Title: Leaf proteome of Arabidopsis thaliana gnat7 knockout versus Col-0 at seven weeks

Rosette leaves from 7-week-old short-day-grown Arabidopsis thaliana lacking GNAT7 were compared with wild-type Col-0 leaves by label-free proteomics. GNAT7 is a plastid N-terminal acetyltransferase whose main substrate is the Rubisco large subunit, which it acetylates on proline 3 after the first two residues are removed. Mutant plants look normal at three weeks, so proteome differences may precede a visible phenotype.

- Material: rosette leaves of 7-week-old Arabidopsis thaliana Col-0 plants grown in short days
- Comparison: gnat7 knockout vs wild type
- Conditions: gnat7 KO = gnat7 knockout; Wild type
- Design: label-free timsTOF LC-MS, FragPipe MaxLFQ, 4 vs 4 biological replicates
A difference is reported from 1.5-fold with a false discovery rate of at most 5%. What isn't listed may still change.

Of 3594 proteins compared, 95 were higher and 76 lower in “gnat7 KO” than in “Wild type”.

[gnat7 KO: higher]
{"Symbol": "LEA7", "Protein name": "Late embryogenesis abundant protein 7", "Factor": "4.9×", "q": 0.0005}
{"Symbol": "At2g14610", "Protein name": "Pathogenesis-related protein 1", "Factor": "3.6×", "q": 0.0006}
{"Symbol": "RBG8", "Protein name": "Glycine-rich RNA-binding protein 8", "Factor": "3.5×", "q": 0.03}
{"Symbol": "LTP3", "Protein name": "Non-specific lipid-transfer protein 3", "Factor": "3.4×", "q": 0.0007}
{"Symbol": "At3g17520", "Protein name": "Late embryogenesis abundant protein (LEA) family protein", "Factor": "3.4×", "q": 0.0007}
{"Symbol": "LEA46", "Protein name": "Late embryogenesis abundant protein 46", "Factor": "3×", "q": 0.0007}
{"Symbol": "At1g75040", "Protein name": "Pathogenesis-related protein 5", "Factor": "3×", "q": 0.001}
{"Symbol": "ABR", "Protein name": "ABA-response protein", "Factor": "2.9×", "q": 0.001}
{"Symbol": "At5g40420", "Protein name": "Oleosin 21.2 kDa", "Factor": "2.8×", "q": 0.007}
{"Symbol": "LTP4", "Protein name": "Non-specific lipid-transfer protein 4", "Factor": "2.7×", "q": 0.04}
{"Symbol": "CRT3", "Protein name": "Calreticulin-3", "Factor": "2.7×", "q": 0.01}
{"Symbol": "CAD8", "Protein name": "Cinnamyl alcohol dehydrogenase 8", "Factor": "2.6×", "q": 0.04}
{"Symbol": "KIN1", "Protein name": "Stress-induced protein KIN1", "Factor": "2.6×", "q": 0.02}
{"Symbol": "OL2", "Protein name": "Oleosin 20.3 kDa", "Factor": "2.6×", "q": 0.009}
{"Symbol": "FER1", "Protein name": "Ferritin-1, chloroplastic", "Factor": "2.6×", "q": 0.006}
{"Symbol": "GSTF6", "Protein name": "Glutathione S-transferase F6", "Factor": "2.4×", "q": 0.003}
{"Symbol": "BG2", "Protein name": "Glucan endo-1,3-beta-glucosidase, acidic isoform", "Factor": "2.4×", "q": 0.0001}
{"Symbol": "MDAR3", "Protein name": "Monodehydroascorbate reductase 3", "Factor": "2.4×", "q": 0.009}
{"Symbol": "AATP1", "Protein name": "ADP,ATP carrier protein 1, chloroplastic", "Factor": "2.3×", "q": 0.01}
{"Symbol": "GSTF7", "Protein name": "Glutathione S-transferase F7", "Factor": "2.2×", "q": 0.006}
{"Symbol": "CWINV6", "Protein name": "Beta-fructofuranosidase, insoluble isoenzyme CWINV6", "Factor": "2.1×", "q": 0.02}
{"Symbol": "PME17", "Protein name": "Probable pectinesterase/pectinesterase inhibitor 17", "Factor": "2×", "q": 0.03}
{"Symbol": "PCR1", "Protein name": "Protein PLANT CADMIUM RESISTANCE 1", "Factor": "2×", "q": 0.03}
{"Symbol": "PAP17", "Protein name": "Purple acid phosphatase 17", "Factor": "2×", "q": 0.002}
{"Symbol": "ACA2", "Protein name": "Calcium-transporting ATPase 2, plasma membrane-type", "Factor": "2×", "q": 0.02}
{"Symbol": "ABC1K7", "Protein name": "Protein ACTIVITY OF BC1 COMPLEX KINASE 7, chloroplastic", "Factor": "1.9×", "q": 0.02}
{"Symbol": "PGDH2", "Protein name": "D-3-phosphoglycerate dehydrogenase 2, chloroplastic", "Factor": "1.9×", "q": 0.007}
{"Symbol": "BCB", "Protein name": "Blue copper protein", "Factor": "1.9×", "q": 0.02}
{"Symbol": "PDI", "Protein name": "Protein Disulfide Isomerase", "Factor": "1.9×", "q": 0.03}
{"Symbol": "CWINV1", "Protein name": "Beta-fructofuranosidase, insoluble isoenzyme CWINV1", "Factor": "1.9×", "q": 0.003}
{"Symbol": "PME12", "Protein name": "Probable pectinesterase/pectinesterase inhibitor 12", "Factor": "1.9×", "q": 0.02}
{"Symbol": "MDL3", "Protein name": "MIF/D-DT-like 3", "Factor": "1.8×", "q": 0.003}
{"Symbol": "CHI", "Protein name": "Endochitinase CHI", "Factor": "1.8×", "q": 0.02}
{"Symbol": "At3g28270", "Protein name": "UPF0496 protein At3g28270", "Factor": "1.8×", "q": 0.0004}
{"Symbol": "ACP1", "Protein name": "Acyl carrier protein 1, chloroplastic", "Factor": "1.8×", "q": 0.05}
{"Symbol": "P5CSA", "Protein name": "Delta-1-pyrroline-5-carboxylate synthase A", "Factor": "1.8×", "q": 0.001}
{"Symbol": "RD21B", "Protein name": "Probable cysteine protease RD21B", "Factor": "1.8×", "q": 0.04}
{"Symbol": "LLP", "Protein name": "Lectin-like protein", "Factor": "1.8×", "q": 0.003}
{"Symbol": "LKR/SDH", "Protein name": "Alpha-aminoadipic semialdehyde synthase", "Factor": "1.8×", "q": 0.007}
{"Symbol": "At2g33845", "Protein name": "Expressed protein", "Factor": "1.8×", "q": 0.02}
{"Symbol": "CATHB2", "Protein name": "Cathepsin B-like protease 2", "Factor": "1.7×", "q": 0.002}
{"Symbol": "ERDJ3B", "Protein name": "DnaJ protein ERDJ3B", "Factor": "1.7×", "q": 0.03}
{"Symbol": "LSM8", "Protein name": "Sm-like protein LSM8", "Factor": "1.7×", "q": 0.01}
{"Symbol": "DCAF1", "Protein name": "DDB1- and CUL4-associated factor homolog 1", "Factor": "1.7×", "q": 0.02}
{"Symbol": "GSTF12", "Protein name": "Glutathione S-transferase F12", "Factor": "1.7×", "q": 0.01}
{"Symbol": "ALEU", "Protein name": "Thiol protease aleurain", "Factor": "1.7×", "q": 0.002}
{"Symbol": "CYP89A9", "Protein name": "Cytochrome P450 89A9", "Factor": "1.7×", "q": 0.005}
{"Symbol": "BG3", "Protein name": "Probable glucan endo-1,3-beta-glucosidase BG3", "Factor": "1.7×", "q": 0.006}
{"Symbol": "CYS5", "Protein name": "Cysteine proteinase inhibitor 5", "Factor": "1.7×", "q": 0.004}
{"Symbol": "At4g16260", "Protein name": "Probable glucan endo-1,3-beta-glucosidase At4g16260", "Factor": "1.7×", "q": 0.01}
{"Symbol": "PLP2", "Protein name": "Patatin-like protein 2", "Factor": "1.7×", "q": 0.006}
{"Symbol": "At5g02560", "Protein name": "Probable histone H2A.4", "Factor": "1.7×", "q": 0.05}
{"Symbol": "RGGA", "Protein name": "RGG repeats nuclear RNA binding protein A", "Factor": "1.7×", "q": 0.03}
{"Symbol": "At3g45190", "Protein name": "SIT4 phosphatase-associated family protein", "Factor": "1.7×", "q": 0.02}
{"Symbol": "MBF1B", "Protein name": "Multiprotein-bridging factor 1b", "Factor": "1.7×", "q": 0.009}
{"Symbol": "FLA16", "Protein name": "Fasciclin-like arabinogalactan protein 16", "Factor": "1.7×", "q": 0.007}
{"Symbol": "ALDH7B4", "Protein name": "Aldehyde dehydrogenase family 7 member B4", "Factor": "1.7×", "q": 0.003}
{"Symbol": "ERDJ2A", "Protein name": "DnaJ protein ERDJ2A", "Factor": "1.7×", "q": 0.05}
{"Symbol": "RPS29A", "Protein name": "Small ribosomal subunit protein uS14z/uS14y/uS14x", "Factor": "1.7×", "q": 0.02}
{"Symbol": "HNL", "Protein name": "Alpha-hydroxynitrile lyase", "Factor": "1.6×", "q": 0.007}
{"Symbol": "RBG2", "Protein name": "Glycine-rich RNA-binding protein 2, mitochondrial", "Factor": "1.6×", "q": 0.007}
{"Symbol": "At1g67360", "Protein name": "REF/SRPP-like protein At1g67360", "Factor": "1.6×", "q": 0.01}
{"Symbol": "ALY3", "Protein name": "THO complex subunit 4C", "Factor": "1.6×", "q": 0.05}
{"Symbol": "ABCF4", "Protein name": "ABC transporter F family member 4", "Factor": "1.6×", "q": 0.009}
{"Symbol": "LEA14", "Protein name": "Probable desiccation-related protein LEA14", "Factor": "1.6×", "q": 0.02}
{"Symbol": "RPS28A", "Protein name": "Small ribosomal subunit protein eS28z/eS28y", "Factor": "1.6×", "q": 0.03}
{"Symbol": "At1g02360", "Protein name": "Glycoside hydrolase family 19 catalytic domain-containing protein", "Factor": "1.6×", "q": 0.04}
{"Symbol": "HHL1", "Protein name": "Protein HHL1, chloroplastic", "Factor": "1.6×", "q": 0.02}
{"Symbol": "DMR6", "Protein name": "Protein DOWNY MILDEW RESISTANCE 6", "Factor": "1.6×", "q": 0.03}
{"Symbol": "At5g24165", "Protein name": "(thale cress) hypothetical protein", "Factor": "1.6×", "q": 0.02}
{"Symbol": "At2g01755", "Protein name": "DUF7734 domain-containing protein", "Factor": "1.6×", "q": 0.04}
{"Symbol": "COR47", "Protein name": "Dehydrin COR47", "Factor": "1.6×", "q": 0.002}
{"Symbol": "RBG5", "Protein name": "Glycine-rich RNA-binding protein 5, mitochondrial", "Factor": "1.6×", "q": 0.05}
{"Symbol": "TRX5", "Protein name": "Thioredoxin H5", "Factor": "1.6×", "q": 0.003}
{"Symbol": "At1g55265", "Protein name": "Uncharacterized protein", "Factor": "1.6×", "q": 0.006}
{"Symbol": "HSP90-1", "Protein name": "Heat shock protein 90-1", "Factor": "1.6×", "q": 0.001}
{"Symbol": "PAO", "Protein name": "Pheophorbide a oxygenase, chloroplastic", "Factor": "1.6×", "q": 0.002}
{"Symbol": "RPS16A", "Protein name": "Small ribosomal subunit protein uS9z", "Factor": "1.6×", "q": 0.006}
{"Symbol": "SAG13", "Protein name": "Senescence-associated protein 13", "Factor": "1.6×", "q": 0.007}
{"Symbol": "At5g13850", "Protein name": "Nascent polypeptide-associated complex subunit alpha-like protein 3", "Factor": "1.5×", "q": 0.01}
{"Symbol": "LON1", "Protein name": "Lon protease homolog 1, mitochondrial", "Factor": "1.5×", "q": 0.02}
{"Symbol": "At4g09750", "Protein name": "NAD(P)-binding Rossmann-fold superfamily protein", "Factor": "1.5×", "q": 0.01}
{"Symbol": "CATHB3", "Protein name": "Cathepsin B-like protease 3", "Factor": "1.5×", "q": 0.001}
{"Symbol": "PMAT1", "Protein name": "Phenolic glucoside malonyltransferase 1", "Factor": "1.5×", "q": 0.03}
{"Symbol": "TSBtype2", "Protein name": "tryptophan synthase beta type 2", "Factor": "1.5×", "q": 0.002}
{"Symbol": "At2g04520", "Protein name": "Eukaryotic translation initiation factor 4C", "Factor": "1.5×", "q": 0.04}
{"Symbol": "LIP5", "Protein name": "Protein HOMOLOG OF MAMMALIAN LYST-INTERACTING PROTEIN 5", "Factor": "1.5×", "q": 0.01}
{"Symbol": "At3g12390", "Protein name": "Nascent polypeptide-associated complex subunit alpha-like protein 1", "Factor": "1.5×", "q": 0.004}
{"Symbol": "RD19C", "Protein name": "Probable cysteine protease RD19C", "Factor": "1.5×", "q": 0.007}
{"Symbol": "At3g51730", "Protein name": "Pulmonary surfactant-associated protein B", "Factor": "1.5×", "q": 0.007}
{"Symbol": "DPL1", "Protein name": "Sphingosine-1-phosphate lyase", "Factor": "1.5×", "q": 0.004}
{"Symbol": "ARD4", "Protein name": "Acireductone dioxygenase 4", "Factor": "1.5×", "q": 0.007}
{"Symbol": "AIR3", "Protein name": "Subtilisin-like protease SBT5.3", "Factor": "1.5×", "q": 0.03}
{"Symbol": "QCR6-1", "Protein name": "Cytochrome b-c1 complex subunit 6-1, mitochondrial", "Factor": "1.5×", "q": 0.04}
{"Symbol": "At3g22850", "Protein name": "(thale cress) hypothetical protein", "Factor": "1.5×", "q": 0.04}

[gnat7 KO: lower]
{"Gene": "MET3", "Protein name": "DNA (cytosine-5)-methyltransferase 3", "Factor": "6.3×", "q": 0.007}
{"Gene": "SNX2A", "Protein name": "Sorting nexin 2A", "Factor": "4.5×", "q": 0.007}
{"Gene": "IMPDH", "Protein name": "Inosine-5'-monophosphate dehydrogenase 1", "Factor": "4.4×", "q": 0.05}
{"Gene": "At3g07300", "Protein name": "Translation initiation factor eIF2B subunit beta", "Factor": "3.6×", "q": 0.03}
{"Gene": "At5g56590", "Protein name": "Glucan endo-1,3-beta-glucosidase 13", "Factor": "3.4×", "q": 0.008}
{"Gene": "MTV1", "Protein name": "Protein MODIFIED TRANSPORT TO THE VACUOLE 1", "Factor": "2.9×", "q": 0.05}
{"Gene": "rpl16", "Protein name": "Large ribosomal subunit protein uL16c", "Factor": "2.6×", "q": 0.007}
{"Gene": "LCYB", "Protein name": "lycopene beta-cylcase", "Factor": "2.5×", "q": 0.01}
{"Gene": "ATAB2", "Protein name": "Protein TAB2 homolog, chloroplastic", "Factor": "2.4×", "q": 0.004}
{"Gene": "LDL1", "Protein name": "Lysine-specific histone demethylase 1 homolog 1", "Factor": "2.4×", "q": 0.01}
{"Gene": "PLSP1", "Protein name": "Chloroplast processing peptidase", "Factor": "2.3×", "q": 0.01}
{"Gene": "psbE", "Protein name": "Cytochrome b559 subunit alpha", "Factor": "2.2×", "q": 0.007}
{"Gene": "CPSF100", "Protein name": "Cleavage and polyadenylation specificity factor subunit 2", "Factor": "2.1×", "q": 0.03}
{"Gene": "PER47", "Protein name": "Peroxidase 47", "Factor": "2×", "q": 0.03}
{"Gene": "At1g28600", "Protein name": "GDSL esterase/lipase At1g28600", "Factor": "1.9×", "q": 0.04}
{"Gene": "GAD1", "Protein name": "Glutamate decarboxylase 1", "Factor": "1.9×", "q": 0.05}
{"Gene": "UGT75D1", "Protein name": "UDP-glycosyltransferase 75D1", "Factor": "1.9×", "q": 0.007}
{"Gene": "At2g02400", "Protein name": "NAD(P)-binding Rossmann-fold superfamily protein", "Factor": "1.9×", "q": 0.006}
{"Gene": "AHA11", "Protein name": "ATPase 11, plasma membrane-type", "Factor": "1.8×", "q": 0.04}
{"Gene": "CAM4", "Protein name": "calmodulin 4, CALMODULIN 4", "Factor": "1.8×", "q": 0.02}
{"Gene": "At4g18440", "Protein name": "Adenylosuccinate lyase", "Factor": "1.8×", "q": 0.0008}
{"Gene": "SCAMP3", "Protein name": "Secretory carrier-associated membrane protein 3", "Factor": "1.8×", "q": 0.05}
{"Gene": "CHLH", "Protein name": "Magnesium-chelatase subunit ChlH, chloroplastic", "Factor": "1.8×", "q": 0.002}
{"Gene": "At3g50270", "Protein name": "HXXXD-type acyl-transferase family protein", "Factor": "1.8×", "q": 0.02}
{"Gene": "SNAP33", "Protein name": "SNAP25 homologous protein SNAP33", "Factor": "1.8×", "q": 0.03}
{"Gene": "UGT73B1", "Protein name": "UDP-glycosyltransferase 73B1", "Factor": "1.8×", "q": 0.01}
{"Gene": "At4g08350", "Protein name": "Putative transcription elongation factor SPT5 homolog 1", "Factor": "1.7×", "q": 0.04}
{"Gene": "psbF", "Protein name": "Cytochrome b559 subunit beta", "Factor": "1.7×", "q": 0.02}
{"Gene": "CRD1", "Protein name": "Magnesium-protoporphyrin IX monomethyl ester [oxidative] cyclase, chloroplastic", "Factor": "1.7×", "q": 0.003}
{"Gene": "CP33", "Protein name": "RNA-binding protein CP33, chloroplastic", "Factor": "1.7×", "q": 0.0004}
{"Gene": "At4g01130", "Protein name": "GDSL esterase/lipase At4g01130", "Factor": "1.7×", "q": 0.003}
{"Gene": "CRWN4", "Protein name": "Protein CROWDED NUCLEI 4", "Factor": "1.7×", "q": 0.01}
{"Gene": "FLU", "Protein name": "Protein FLUORESCENT IN BLUE LIGHT, chloroplastic", "Factor": "1.7×", "q": 0.001}
{"Gene": "ETFA", "Protein name": "Electron transfer flavoprotein subunit alpha, mitochondrial", "Factor": "1.7×", "q": 0.006}
{"Gene": "At1g18060", "Protein name": "Uncharacterized protein", "Factor": "1.7×", "q": 0.007}
{"Gene": "RPL35", "Protein name": "Large ribosomal subunit protein bL35c", "Factor": "1.6×", "q": 0.008}
{"Gene": "PORB", "Protein name": "Protochlorophyllide reductase B, chloroplastic", "Factor": "1.6×", "q": 0.001}
{"Gene": "AK2", "Protein name": "Aspartokinase 2, chloroplastic", "Factor": "1.6×", "q": 0.009}
{"Gene": "LHCB2.2", "Protein name": "Chlorophyll a-b binding protein 2.2, chloroplastic", "Factor": "1.6×", "q": 0.006}
{"Gene": "HEMB1", "Protein name": "Delta-aminolevulinic acid dehydratase 1, chloroplastic", "Factor": "1.6×", "q": 0.001}
{"Gene": "LHCB4.1", "Protein name": "Chlorophyll a-b binding protein CP29.1, chloroplastic", "Factor": "1.6×", "q": 0.007}
{"Gene": "At1g68590", "Protein name": "Small ribosomal subunit protein cS23z", "Factor": "1.6×", "q": 0.004}
{"Gene": "FKBP18", "Protein name": "Peptidyl-prolyl cis-trans isomerase FKBP18, chloroplastic", "Factor": "1.6×", "q": 0.04}
{"Gene": "CURT1B", "Protein name": "Protein CURVATURE THYLAKOID 1B, chloroplastic", "Factor": "1.6×", "q": 0.003}
{"Gene": "At3g12345", "Protein name": "(thale cress) hypothetical protein", "Factor": "1.6×", "q": 0.008}
{"Gene": "RIQ1", "Protein name": "", "Factor": "1.6×", "q": 0.004}
{"Gene": "TIM22-2", "Protein name": "Chloroplastic import inner membrane translocase subunit TIM22-2", "Factor": "1.6×", "q": 0.01}
{"Gene": "At2g26500", "Protein name": "Cytochrome b6f complex subunit (PetM)", "Factor": "1.6×", "q": 0.05}
{"Gene": "GSA2", "Protein name": "Glutamate-1-semialdehyde 2,1-aminomutase 2, chloroplastic", "Factor": "1.6×", "q": 0.008}
{"Gene": "At4g01870", "Protein name": "TolB protein-like protein", "Factor": "1.6×", "q": 0.004}
{"Gene": "TOL9", "Protein name": "TOM1-like protein 9", "Factor": "1.6×", "q": 0.03}
{"Gene": "DCI1", "Protein name": "Delta(3,5)-Delta(2,4)-dienoyl-CoA isomerase, peroxisomal", "Factor": "1.6×", "q": 0.05}
{"Gene": "At1g14060", "Protein name": "(thale cress) hypothetical protein", "Factor": "1.6×", "q": 0.01}
{"Gene": "SOT11", "Protein name": "Cytosolic sulfotransferase 11", "Factor": "1.6×", "q": 0.03}
{"Gene": "At1g03400", "Protein name": "1-aminocyclopropane-1-carboxylate oxidase homolog 4", "Factor": "1.6×", "q": 0.05}
{"Gene": "LTD", "Protein name": "Protein LHCP TRANSLOCATION DEFECT", "Factor": "1.6×", "q": 0.004}
{"Gene": "LHCB4.2", "Protein name": "Chlorophyll a-b binding protein CP29.2, chloroplastic", "Factor": "1.6×", "q": 0.003}
{"Gene": "CYP706A6", "Protein name": "cytochrome P450, family 706, subfamily A, polypeptide 6", "Factor": "1.6×", "q": 0.03}
{"Gene": "CAB3", "Protein name": "LIGHT HARVESTING CHLOROPHYLL A/B BINDING PROTEIN 1.2, chlorophyll A/B binding protein 3", "Factor": "1.6×", "q": 0.008}
{"Gene": "PAP8", "Protein name": "Probable plastid-lipid-associated protein 8, chloroplastic", "Factor": "1.5×", "q": 0.0008}
{"Gene": "At1g35420", "Protein name": "Carboxymethylenebutenolidase homolog", "Factor": "1.5×", "q": 0.009}
{"Gene": "At1g62780", "Protein name": "Dimethylallyl, adenosine tRNA methylthiotransferase", "Factor": "1.5×", "q": 0.01}
{"Gene": "LHCB5", "Protein name": "Chlorophyll a-b binding protein CP26, chloroplastic", "Factor": "1.5×", "q": 0.004}
{"Gene": "TL20.3", "Protein name": "Thylakoid lumenal protein TL20.3, chloroplastic", "Factor": "1.5×", "q": 0.007}
{"Gene": "CP24", "Protein name": "light harvesting complex photosystem II subunit 6", "Factor": "1.5×", "q": 0.009}
{"Gene": "TATB", "Protein name": "Sec-independent protein translocase protein TATB, chloroplastic", "Factor": "1.5×", "q": 0.003}
{"Gene": "At4g17560", "Protein name": "Large ribosomal subunit protein bL19cz", "Factor": "1.5×", "q": 0.04}
{"Gene": "psaD1", "Protein name": "Photosystem I reaction center subunit II-1, chloroplastic", "Factor": "1.5×", "q": 0.004}
{"Gene": "At5g36230", "Protein name": "ARM repeat superfamily protein", "Factor": "1.5×", "q": 0.04}
{"Gene": "LHCA4", "Protein name": "Chlorophyll a-b binding protein 4, chloroplastic", "Factor": "1.5×", "q": 0.006}
{"Gene": "GGR", "Protein name": "Heterodimeric geranylgeranyl pyrophosphate synthase small subunit, chloroplastic", "Factor": "1.5×", "q": 0.008}
{"Gene": "LHCA6", "Protein name": "Photosystem I chlorophyll a/b-binding protein 6, chloroplastic", "Factor": "1.5×", "q": 0.01}
{"Gene": "LHCB3", "Protein name": "Chlorophyll a-b binding protein 3, chloroplastic", "Factor": "1.5×", "q": 0.006}
{"Gene": "CYS1", "Protein name": "Cysteine proteinase inhibitor 1", "Factor": "1.5×", "q": 0.01}
{"Gene": "DEG11", "Protein name": "light-harvesting chlorophyll-protein complex II subunit B1, LIGHT-HARVESTING CHLOROPHYLL-PROTEIN COMPLEX II SUBUNIT B1", "Factor": "1.5×", "q": 0.007}
{"Gene": "BGAL1", "Protein name": "Beta-galactosidase 1", "Factor": "1.5×", "q": 0.02}

Proteins higher in the mutant form a coherent stress theme: late embryogenesis abundant proteins, KIN1, lipid-transfer proteins, glutathione S-transferases F6 and F7, ferritin and pathogenesis-related proteins PR1 and PR5. Proteins lower in the mutant include several chloroplast components, such as cytochrome b559 subunits, Mg-chelatase ChlH, CRD1, CP24 and PLSP1. Only one mutant allele was compared with the parental line, so some changes, such as the strong drop in the DNA methyltransferase MET3, may reflect the line's background rather than loss of GNAT7.